== Heat shock 70 kDa protein 1-like (HSPA1L), Sus scrofa ==

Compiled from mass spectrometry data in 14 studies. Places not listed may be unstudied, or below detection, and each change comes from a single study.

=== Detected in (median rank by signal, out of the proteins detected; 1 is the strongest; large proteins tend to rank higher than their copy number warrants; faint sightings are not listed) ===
- duodenum	rank 24 of 3500 (1 study)
- ileum	rank 35 of 3300 (1 study)
- jejunum	rank 39 of 3500 (1 study)
- distal colon	rank 44 of 3200 (1 study)
- proximal colon	rank 54 of 3500 (1 study)
- stomach pylorus	rank 57 of 3000 (1 study)
- sperm	rank 50 of 1700 (1 study)
- sperm	rank 57 of 1800 (1 study)
- stomach fundus	rank 68 of 2400 (1 study)
- cecum	rank 94 of 3500 (1 study)
- left atrium	rank 140 of 5200 (1 study)
- right atrium	rank 150 of 5200 (1 study)
- left ventricle	rank 160 of 5000 (1 study)
- right ventricle	rank 180 of 5000 (1 study)
- IPEC-J2 cells	rank 820 of 2000 (1 study)
- longissimus dorsi muscle	rank 2100 of 5100 (1 study)
- caudate nucleus	rank 2700 of 5100 (1 study)
- endometrium	rank 2900 of 5100 (1 study)
- pancreatic ductal organoids	rank 5200 of 8300 (1 study)

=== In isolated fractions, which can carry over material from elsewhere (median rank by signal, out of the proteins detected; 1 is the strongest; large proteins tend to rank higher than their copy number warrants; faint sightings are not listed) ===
- kidney, cytosol	rank 170 of 1600 (1 study)
- seminal plasma, extracellular vesicles	rank 290 of 1700 (2 studies, 66 to 510)
- liver, microsomes	rank 280 of 1000 (2 studies, 37 to 530)
- gastric parietal cells, tubulovesicles	rank 590 of 2400 (1 study)

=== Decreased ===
- mycotoxin diet plus antioxidants vs standard diet — cytosolic fraction of kidney from weaned piglets — 1.7-fold (n=4)